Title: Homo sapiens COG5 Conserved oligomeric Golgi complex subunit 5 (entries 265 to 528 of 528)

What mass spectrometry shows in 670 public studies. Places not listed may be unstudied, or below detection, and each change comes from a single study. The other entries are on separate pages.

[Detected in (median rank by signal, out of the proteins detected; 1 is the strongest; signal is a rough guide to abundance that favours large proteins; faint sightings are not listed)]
* jejunal enteroids	rank 3200 of 6700 (1 study)
* bladder cancer cell lines	rank 2700 of 4900 (1 study)
* medulloblastoma	rank 3400 of 7700 (2 studies, 3300 to 3600)
* pericytes (Homo sapiens with Human immunodeficiency virus 1 with Severe acute respiratory syndrome coronavirus 2)	rank 3200 of 6500 (1 study)
* cortical organoids	rank 2900 of 5500 (2 studies, 2400 to 3400)
* OPM-2 cells	rank 3500 of 8100 (1 study)
* pheochromocytoma cells	rank 2400 of 3600 (1 study)
* limbal epithelial stem cells	rank 2500 of 4100 (1 study)
* U937 cells	rank 2900 of 5400 (6 studies, 1400 to 3400)
* HEK293 cells	rank 3300 of 7100 (27 studies, middle half 2700 to 3900)
* brain microvascular endothelial cells	rank 2900 of 5300 (3 studies, 2000 to 3000)
* OCI-AML3 cells	rank 2600 of 4500 (2 studies, 1900 to 3400)
* BT40 cells	rank 2700 of 4600 (1 study)
* HEK293T cells	rank 3200 of 6400 (25 studies, middle half 2500 to 3600)
* colorectal tumor	rank 3500 of 8000 (2 studies, 3200 to 3900)
* liver metastasis	rank 3300 of 7000 (1 study)
* bile duct	rank 2700 of 4600 (1 study)
* cervical squamous cell carcinoma cells	rank 3200 of 6300 (1 study)
* medulloblastoma tumor	rank 3600 of 8300 (1 study)
* RERF-LC-KJ cells	rank 2300 of 3300 (1 study)
* MM6 cells	rank 3100 of 5900 (1 study)
* NCI-H929 cells	rank 3700 of 8500 (1 study)
* kidney cortex	rank 3100 of 6200 (1 study)
* SH-SY5Y cells	rank 3500 of 7500 (11 studies, middle half 2800 to 3700)
* LPS141 cells	rank 3600 of 8200 (1 study)
* lung microvascular endothelial cells	rank 2700 of 4600 (1 study)
* pericytes (Homo sapiens with Severe acute respiratory syndrome coronavirus 2)	rank 3200 of 6500 (1 study)
* 293T cells (Homo sapiens with Severe acute respiratory syndrome coronavirus 2)	rank 3500 of 7600 (1 study)
* hippocampus	rank 2800 of 4700 (2 studies, 2400 to 3100)
* U2OS cells	rank 3400 of 7000 (10 studies, middle half 2800 to 3900)
* PC-3 cells	rank 3300 of 6900 (7 studies, 2000 to 3600)
* SK-N-BE(2) cells	rank 3300 of 6800 (2 studies, 2700 to 4000)
* liver	rank 2800 of 4900 (8 studies, middle half 2500 to 3200)
* LP-1 cells	rank 3600 of 8100 (1 study)
* astrocytes	rank 3000 of 5600 (1 study)
* 293T cells	rank 3500 of 7600 (1 study)
* BT-20 cells	rank 3700 of 8100 (1 study)
* HepAD38 cells	rank 2700 of 4400 (1 study)
* hematopoietic stem cells	rank 2400 of 3500 (1 study)
* jejunal mucosa	rank 3300 of 6400 (1 study)
* U251 cells	rank 3300 of 6600 (2 studies, 3200 to 3400)
* Caco-2 cells (Homo sapiens with Severe acute respiratory syndrome coronavirus 2)	rank 3200 of 6300 (2 studies, 3000 to 3500)
* THP-1 cells	rank 3200 of 6100 (10 studies, middle half 2700 to 3500)
* SK-OV-3 cells	rank 2800 of 4800 (1 study)
* 1BR3-hTERT cells	rank 3500 of 7400 (1 study)
* low-grade serous ovarian carcinoma cell lines	rank 3000 of 5500 (1 study)
* SKM-1 cells	rank 3200 of 6000 (1 study)
* RPMI-8226 cells	rank 3200 of 6200 (2 studies, 2600 to 3800)
* iPSC-derived neurons	rank 3700 of 8100 (3 studies, 3500 to 4300)
* embryoid bodies	rank 3500 of 7200 (1 study)
* iPSC-derived cardiomyocytes	rank 3300 of 6500 (3 studies, 3100 to 4700)
* induced pluripotent stem cells	rank 3600 of 7800 (13 studies, middle half 3400 to 4100)
* skin organoid epidermis	rank 3500 of 7100 (1 study)
* A549-ACE2 cells	rank 3100 of 5700 (2 studies, 2800 to 3500)
* EA.hy926 cells	rank 3700 of 7900 (2 studies, 3100 to 4300)
* WaGa cells (Homo sapiens with Merkel cell polyomavirus)	rank 2700 of 4200 (1 study)
* PNT1A cells	rank 3000 of 5300 (1 study)
* IMR-90 cells	rank 3600 of 7500 (1 study)
* NCI-H292 cells	rank 3200 of 6000 (1 study)
* blood platelets	rank 2500 of 3700 (2 studies, 2200 to 2800)
* SIG-M5 cells	rank 3200 of 5800 (1 study)
* interventricular septum	rank 3100 of 5400 (1 study)
* iPSC-derived microglia	rank 3400 of 6500 (3 studies, 1600 to 4300)
* iPSC-derived neural cells	rank 3800 of 8300 (1 study)
* AMO-1 cells	rank 3100 of 5300 (1 study)
* RS4;11 cells	rank 3200 of 5800 (1 study)
* DU145 cells	rank 3300 of 6200 (2 studies, 3100 to 3600)
* prostate cancer cells	rank 3900 of 8400 (2 studies, 3000 to 4800)
* A2780 cells	rank 3700 of 7600 (2 studies, 3200 to 4200)
* OCI-AML5 cells	rank 3300 of 5900 (1 study)
* head and neck squamous cell carcinoma tumor	rank 4100 of 9200 (1 study)
* HEK293A cells	rank 2800 of 4400 (1 study)
* astrocytes (Homo sapiens with Human immunodeficiency virus 1 with Severe acute respiratory syndrome coronavirus 2)	rank 3200 of 5600 (1 study)
* SW480 cells	rank 3600 of 6900 (7 studies, 2100 to 4200)
* cancer-associated fibroblasts	rank 3500 of 6700 (2 studies, 3300 to 3700)
* EOL-1 cells	rank 3300 of 5900 (1 study)
* hepatocytes	rank 3100 of 5200 (2 studies, 3000 to 3200)
* adrenal gland	rank 3400 of 6300 (3 studies, 2500 to 3500)
* breast	rank 3500 of 6600 (2 studies, 3200 to 3800)
* HBEC3-KT cells	rank 2900 of 4600 (1 study)
* microglia	rank 3600 of 7200 (1 study)
* QBI-293 cells	rank 3600 of 7000 (1 study)
* OVCAR-8 cells	rank 3400 of 6300 (2 studies, 3100 to 3700)
* Huh1 cells	rank 3300 of 5900 (2 studies, 2500 to 4000)
* NB4 cells	rank 3300 of 6000 (1 study)
* HPAC cells	rank 3400 of 6100 (1 study)
* 22Rv1 cells	rank 3100 of 5200 (7 studies, 1600 to 3900)
* T2 cells	rank 3000 of 4700 (1 study)
* MDA-MB-231 cells	rank 3500 of 6400 (13 studies, middle half 3000 to 3700)
* Kasumi-1 cells	rank 3100 of 5200 (2 studies, 2400 to 3800)
* DAOY cells	rank 3600 of 7000 (1 study)
* dermal lymphatic endothelial cells	rank 2900 of 4600 (1 study)
* KG-1 cells	rank 3400 of 6000 (1 study)
* MDA-MB-415 cells	rank 2800 of 4000 (1 study)
* T cells	rank 3000 of 4800 (2 studies)
* liver endothelial cells	rank 4000 of 8400 (1 study)
* SK-BR-3 cells	rank 3300 of 5700 (2 studies, 2700 to 3900)
* lung tumor	rank 3200 of 5300 (2 studies, 2400 to 4000)
* cancer cell lines	rank 3700 of 6900 (2 studies, 3500 to 3800)
* aortic endothelial cells	rank 4100 of 8600 (1 study)
* tumor pericytes	rank 3300 of 5600 (1 study)
* astrocytes (Homo sapiens with Severe acute respiratory syndrome coronavirus 2)	rank 3300 of 5600 (1 study)
* HUVEC	rank 3600 of 6500 (5 studies, 2100 to 4300)
* iPSC-derived cardiac cells	rank 3700 of 6800 (1 study)
* MIA PaCa-2 cells	rank 3500 of 6100 (7 studies, 2100 to 4100)
* N/TERT keratinocytes	rank 3000 of 4700 (1 study)
* ME-1 cells	rank 3400 of 5800 (1 study)
* THP-1 macrophages	rank 3300 of 5600 (3 studies, 2600 to 3900)
* A375 cells	rank 3500 of 6100 (11 studies, middle half 2800 to 3800)
* dentate gyrus	rank 3100 of 4900 (1 study)
* luminal progenitor cells	rank 3400 of 5800 (1 study)
* brain organoids (Homo sapiens with Oropouche virus)	rank 3200 of 5200 (1 study)
* aortic smooth muscle cells	rank 3300 of 5300 (1 study)
* SK-N-SH cells (Homo sapiens with Severe acute respiratory syndrome coronavirus 2)	rank 3100 of 4600 (1 study)
* skin tumor	rank 3600 of 6500 (1 study)
* OVCAR-3 cells	rank 4200 of 8700 (2 studies, 4100 to 4300)
* synovial fibroblasts	rank 3500 of 6000 (1 study)
* SK-MEL-2 cells	rank 3700 of 6600 (1 study)
* Mono-Mac-6 cells	rank 3500 of 6000 (1 study)
* germinal vesicle oocytes	rank 3500 of 6000 (1 study)
* SD-1 cells	rank 3400 of 5700 (1 study)
* Panc-1 cells	rank 3700 of 6600 (5 studies, 2900 to 5500)
* HPAF-II cells	rank 3200 of 4900 (1 study)
* pelvis bone marrow	rank 3400 of 5500 (1 study)
* KBM-7 cells	rank 4000 of 7500 (1 study)
* 2-cell embryo	rank 3600 of 6100 (1 study)
* A549-ACE2 cells (Homo sapiens with Severe acute respiratory syndrome coronavirus 2)	rank 3300 of 5200 (3 studies, 2800 to 3400)
* retinal pigment epithelium	rank 3900 of 7100 (1 study)
* KURAMOCHI cells	rank 3300 of 5100 (1 study)
* induced hepatocytes	rank 3600 of 5900 (1 study)
* CD34+ hematopoietic stem/progenitor cells	rank 3900 of 7000 (1 study)
* right atrium	rank 3400 of 5200 (1 study)
* JeKo-1 cells	rank 3500 of 5500 (1 study)
* blood outgrowth endothelial cells	rank 4300 of 8300 (1 study)
* neural progenitor cells	rank 4000 of 7300 (3 studies, 2700 to 4500)
* AC16 cells	rank 3800 of 6500 (2 studies, 3100 to 4400)
* HMC3 cells	rank 4200 of 8100 (2 studies, 3700 to 4800)
* MDA-MB-231-LM2 cells	rank 3500 of 5600 (1 study)
* embryonic stem cells	rank 4000 of 7200 (5 studies, 2600 to 4700)
* iPSC-derived dopaminergic neurons	rank 4400 of 8800 (1 study)
* peripheral blood mononuclear cells	rank 3800 of 6300 (3 studies, 3300 to 4200)
* SET-2 cells	rank 3700 of 5900 (1 study)
* HAP1 cells	rank 4100 of 7200 (7 studies, 2100 to 4500)
* MEG-01 cells	rank 4100 of 7300 (2 studies, 3800 to 4400)
* brain endothelial cells	rank 4400 of 8500 (1 study)
* A549-ACE2 cells (Homo sapiens with Severe acute respiratory syndrome-related coronavirus)	rank 3300 of 4800 (1 study)
* cultured breast cell line	rank 4000 of 6900 (1 study)
* mobilized peripheral blood CD34+ cells	rank 4400 of 8300 (1 study)
* myotubes	rank 3300 of 4800 (1 study)
* SW620 cells	rank 4000 of 6800 (3 studies, 3500 to 4100)
* CD8+ CAR-T cells	rank 3900 of 6400 (1 study)
* SEM cells	rank 4400 of 8100 (1 study)
* thoracic aorta	rank 4000 of 6800 (1 study)
* T-REx-293 cells	rank 4100 of 7100 (2 studies, 3500 to 4700)
* craniopharyngioma	rank 3500 of 5300 (1 study)
* OV231 cells	rank 4100 of 7200 (1 study)
* cardiac endothelial cells	rank 4500 of 8400 (1 study)
* LS174T cells	rank 3800 of 6000 (1 study)
* leukemic stem/progenitor cells	rank 4400 of 7800 (1 study)
* neurons	rank 3700 of 5800 (1 study)
* lung endothelial cells	rank 4600 of 8500 (1 study)
* iPSC-derived midbrain dopaminergic neurons	rank 4100 of 6800 (2 studies, 3900 to 4300)
* prefrontal cortex	rank 4600 of 8500 (1 study)
* kidney endothelial cells	rank 4600 of 8500 (1 study)
* BE(2)-C cells	rank 4300 of 7400 (1 study)
* left atrium	rank 3700 of 5300 (1 study)
* double-positive cells	rank 3900 of 5800 (1 study)
* A375R cells	rank 3900 of 5600 (1 study)
* telencephalic organoids	rank 3900 of 5900 (1 study)
* vertebra	rank 3900 of 5700 (1 study)
* VCaP cells	rank 4100 of 6300 (2 studies, 3700 to 4600)
* HEL92.1.7 cells	rank 4000 of 5800 (1 study)
* colon cancer cells	rank 4200 of 6100 (1 study)
* SNU-423 cells	rank 4300 of 6600 (1 study)
* RCC4 cells	rank 4400 of 6300 (1 study)
* Hep3B2.1-7 cells	rank 4500 of 6600 (1 study)
* mammary xenograft tumor (Homo sapiens with Mus musculus)	rank 5000 of 8100 (1 study)
* MelJuSo cells	rank 4600 of 6700 (1 study)

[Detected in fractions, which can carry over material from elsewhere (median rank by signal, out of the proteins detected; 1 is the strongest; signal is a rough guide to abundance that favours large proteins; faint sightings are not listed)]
* SHEP21N cells, membranes	rank 520 of 3200 (1 study)
* fibroblasts, cytosol (Homo sapiens with Murine respirovirus)	rank 1300 of 5900 (1 study)
* fibroblasts, cytosol	rank 1300 of 6100 (1 study)
* IMR-90 cells, insoluble fraction	rank 1400 of 7300 (1 study)
* engineered vascular tissue, soluble extract	rank 1800 of 8100 (1 study)
* foreskin fibroblasts, cytoplasm	rank 1600 of 5900 (1 study)
* fibroblasts, organelles (Homo sapiens with Murine respirovirus)	rank 1800 of 6700 (1 study)
* fibroblasts, organelles	rank 1800 of 6700 (1 study)

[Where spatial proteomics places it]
* cytosol	U2OS cells, NCI-H1568 cells, NCI-H1975 cells, A549 cells

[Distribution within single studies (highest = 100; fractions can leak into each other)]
* biliary tract cancer cell lines 100, thyroid cancer cells 74, kidney cancer cell lines 73, stomach cancer cell lines 64, down to autonomic ganglia cancer cell lines 33
* HCC1419 cells 100, MCF7 cells 81, T47D cells 70, HCC38 cells 67, down to BT-20 cells 48
* SUM185PE cells 100, MDA-MB-468 cells 70, HCC2157 cells 67, MDA-MB-231 cells 67, down to BT-549 cells 56
* HT-29 cells 100, RKO cells 83, induced pluripotent stem cells 55
* foreskin fibroblasts 100, embryoid bodies 64, embryonic stem cells 54
* foreskin fibroblasts 100, embryoid bodies 64, embryonic stem cells 47
* HL-60 cells 100, UT-7 cells 78, MOLM-13 cells 77, THP-1 cells 75, down to KG-1a cells 26
* SNU-387 cells 100, PLC/PRF/5 cells 74, HepG2 cells 65, SNU-182 cells 54, down to HuH-6 cells 19
* MCF7 cells 100, NCI-H2030 cells 67, SK-MEL-2 cells 61, A431 cells 60, down to LPS141 cells 35
* Panc 10.05 cells 100, AsPC-1 cells 72, PANC-1 cells 72, SW1990 cells 71, down to MIA PaCa-2 cells 44
* SNU-387 cells 100, PLC/PRF/5 cells 75, HepG2 cells 66, SNU-182 cells 54, down to Huh-6 cells 19
* fractions of neural stem cells: cytosol 100, whole 81, nucleus 20
* MOLM-16 cells 100, K562 cells 59, NOMO-1 cells 41
* fractions of HEK293T cells: REEP5-positive ER membrane vesicles 100, whole 57, microsomes 48

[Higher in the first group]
* triple-negative breast tumor vs matched adjacent non-tumor tissue — surgically resected breast tissue from patients with triple-negative breast cancer — 1.9x (n=9)
* embryoid body differentiation vs undifferentiated stem cells — embryoid bodies differentiated from human HS980 embryonic stem cells vs human HS980 embryonic stem cells — 1.3x (n=3)
* CSC-enriched spheroids in serum-free 3D culture vs adherent parental cells in serum-containing medium — human HCT116 colorectal cancer cells — 2.2x (n=3)
* Ngn2-induced neurons (18 days) vs hiPSCs — human hiPSC-derived Ngn2-induced neurons vs human hiPSCs — 1.9x (n=2)
* day 60 vs day 5 of maturation, cTnC D65A mutant — human iPSC-derived cardiomyocytes — 3.3x (n=3)
* iPSC-derived endothelial cells (day 21) vs undifferentiated iPSCs — human iPSC-derived endothelial cells vs human induced pluripotent stem cells — 2.1x (n=3)
* day 17 of differentiation vs day 0 — human induced pluripotent stem cells differentiated into keratinocytes in culture — 1.7x (n=5)
* day 13 of differentiation vs day 0 iPSCs — human Ff-I01 iPSCs differentiated into hepatocyte-like cells in 2D culture — 1.6x (n=3)
* day 17 of differentiation vs day 0 iPSCs — human Ff-I01 iPSCs differentiated into hepatocyte-like cells in 2D culture — 2.4x (n=2)
* day 21 of differentiation vs day 0 iPSCs — human Ff-I01 iPSCs differentiated into hepatocyte-like cells in 2D culture — 1.9x (n=3)
* hepatocellular carcinoma tumor vs adjacent non-tumor tissue — liver tissue from patients with hepatocellular carcinoma — 2.2x (n=124)
* 10 nM R1881 vs ethanol vehicle — human LNCaP cells grown in charcoal-stripped serum medium — 1.7x (n=3)
* TGF-β1 (10 days) vs untreated — human MCF10A cells — 1.5x (n=2)
* STARD7 shRNA knockdown vs control shRNA — human MCF7 breast cancer cells — 1.6x (n=3)
* day 59 duct-like organoids vs day 13 pancreatic progenitors — pancreatic cells differentiated in vitro from human embryonic stem cell line HUES8 — 1.4x (n=3)
* 5 uM brequinar (24 h) vs DMSO — human PaTu-8902 pancreatic cancer cells — 1.3x (n=3)
* 10 µM TBBPA vs DMSO (8 days) — in vitro differentiated human SGBS adipocytes — 1.6x (n=4)
* retinoic acid then retinoic acid plus TPA in 10% FBS for 6 days vs undifferentiated — human SH-SY5Y neuroblastoma cells — 1.6x (n=3)

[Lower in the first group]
* c9+FTLD-TDP vs healthy control — brain tissue from human donors — 2x (n=10)
* CerS6-Flag transfection vs empty vector — human HEK293T cells — 2.1x (n=4)
* cPDS vs untreated — human HEK293T cells — 1.7x (n=5)
* MLN4924 vs DMSO in cysteine-free medium — human HEK293T cells — 2.9x (n=4)
* narciclasine (24 h) vs DMSO — human HMC3 microglial cells — 1.7x (n=3)
* iPSC 201B7 vs parental dermal fibroblasts — human induced pluripotent stem cells 201B7 vs human dermal fibroblasts HDF1388 in culture — 2.1x (n=3)
* day 7 of neuronal differentiation vs undifferentiated iPSCs — human KOLF2.1J iPSCs differentiated into neurons in culture — 1.8x (n=5)
* day 10 of neuronal differentiation vs undifferentiated iPSCs — human KOLF2.1J iPSCs differentiated into neurons in culture — 1.7x (n=5)
* day 14 of neuronal differentiation vs undifferentiated iPSCs — human KOLF2.1J iPSCs differentiated into neurons in culture — 1.6x (n=5)
* day 21 of neuronal differentiation vs undifferentiated iPSCs — human KOLF2.1J iPSCs differentiated into neurons in culture — 1.7x (n=5)
* day 28 of neuronal differentiation vs undifferentiated iPSCs — human KOLF2.1J iPSCs differentiated into neurons in culture — 1.7x (n=5)
* PUM2 siRNA vs non-targeting siRNA — human KGN granulosa tumor cells — 2x (n=3)
* castration-resistant LNCaP-AI vs hormone-naive LNCaP tumours — orthotopic tumours from human LNCaP prostate cancer cells grown in the prostate of male nude mice — 2.6x (n=3)
* CTCF degradation by IAA (24 h) vs untreated — human SEM B-cell acute lymphoblastic leukemia cells carrying an auxin-inducible degron on CTCF — 1.3x (n=3)
* CTCF degradation by IAA (48 h) vs untreated — human SEM B-cell acute lymphoblastic leukemia cells carrying an auxin-inducible degron on CTCF — 1.4x (n=3)
* temozolomide for 6 days vs untreated — human U251 glioblastoma cells under continuous temozolomide treatment — 1.6x (n=5)

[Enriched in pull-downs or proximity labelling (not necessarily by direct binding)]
* wild-type envelope pull-down vs control pull-down — anti-FLAG pull-downs from human HaCaT keratinocytes expressing FLAG-tagged dengue virus envelope protein — quantified only in HaCaT WT E (n=3)
* E273T envelope pull-down vs control pull-down — anti-FLAG pull-downs from human HaCaT keratinocytes expressing FLAG-tagged dengue virus envelope protein — quantified only in HaCaT E273T (n=3)
* wild-type Sec61b pull-down vs control pull-down — Sec61b pull-downs from human HEK293 cells — quantified only in Sec61b WT (n=2)
* wild-type Sec61b pull-down with ER stress-inducing drug vs control pull-down — Sec61b pull-downs from human HEK293 cells — quantified only in Sec61b WT + drug (n=2)
* APEX2-ULK1 vs APEX2 alone, both with non-targeting siRNA — APEX2 proximity-labelling streptavidin pull-downs from human HEK293 Flp-In T-REx cells — 4.1x (n=3)
* anti-TOMM20 antibody vs control IgG — antibody-guided proximity-labeling pull-downs from human HEK293T cells — 4.6x (n=3)
* GFP-TSPN6 pull-down vs GFP alone — anti-GFP pull-downs from human MCF-7 cells overexpressing GFP-tagged proteins vs anti-GFP pull-downs from human MCF-7 cells overexpressing GFP — 12x (n=4)
* Flag-UBL3 pull-down vs Flag empty vector — anti-FLAG pull-downs from human MDA-MB-231 cells — quantified only in Flag-UBL3 (n=3)
* Flag-UBL3 pull-down vs Flag-UBL3 C113/114A mutant pull-down — anti-FLAG pull-downs from human MDA-MB-231 cells — quantified only in Flag-UBL3 (n=3)
* Rab27a-APEX2 pull-down vs NES-APEX2 pull-down — streptavidin pull-downs of biotinylated proteins from human umbilical vein endothelial cells (HUVEC) — 2.3x (n=3)
* Rab3b-APEX2 pull-down vs NES-APEX2 pull-down — streptavidin pull-downs of biotinylated proteins from human umbilical vein endothelial cells (HUVEC) — 4.2x (n=3)

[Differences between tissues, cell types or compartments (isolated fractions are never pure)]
* late vs early endosomes, infected without amphotericin B — Homo sapiens A549 cells — 1.7x lower (n=3)
* fibroblasts vs iPSCs — Homo sapiens — 1.4x higher (n=3)
* foreskin fibroblasts vs H9 embryonic stem cells — Homo sapiens — 1.9x higher (n=3)
* foreskin fibroblasts vs HS980 embryonic stem cells — Homo sapiens — 2.1x higher (n=3)
* HT-29 cells vs iPSCs — Homo sapiens — 1.8x higher (n=3)
* HUVECs vs iPSCs — Homo sapiens — 1.8x higher (n=3)
* 100,000 g pellet vs 10,000 g pellet — extracellular vesicles from conditioned medium of human Jurkat cells — 1.8x lower (n=3)
* liver sinusoidal endothelial cells vs hepatocytes — Homo sapiens — 2.2x higher (n=3)
* nucleus vs whole cell input — human neural stem cells — 3.8x lower (n=4)
* nucleus vs cytosol — human neural stem cells — 4.6x lower (n=4)
* RKO cells vs iPSCs — Homo sapiens — 1.5x higher (n=3)

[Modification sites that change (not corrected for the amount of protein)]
* S197 phosphorylation (Q9UP83): Salmonella infection (30 min) vs uninfected — human HCT116 cells — 1.6x higher (n=3)
* S197 phosphorylation (Q9UP83): Salmonella infection (2 h) vs uninfected — human HCT116 cells — 1.5x higher (n=3)
* S197 phosphorylation (Q9UP83): z-VAD-FMK added to carfilzomib vs carfilzomib alone — human MM.1S multiple myeloma cells — 3.3x lower (n=3)
* S197 phosphorylation (Q9UP83): cisplatin for 24 h vs untreated, V5-CT45 cells — human OVCAR5 ovarian cancer cells — quantified only in CT45 cisplatin 24h (n=4)
* S197 phosphorylation (Q9UP83): LB-100 (4 µM, 12 h) vs untreated — human SW-480 colorectal adenocarcinoma cells — 2.2x higher (n=4)
* S49 phosphorylation (Q9UP83): CT45 siRNA vs control siRNA, untreated — human 59M ovarian cancer cells — 3x lower (n=4)
* S49 phosphorylation (Q9UP83): cisplatin for 24 h vs untreated, V5-CT45 cells — human OVCAR5 ovarian cancer cells — 3.1x lower (n=4)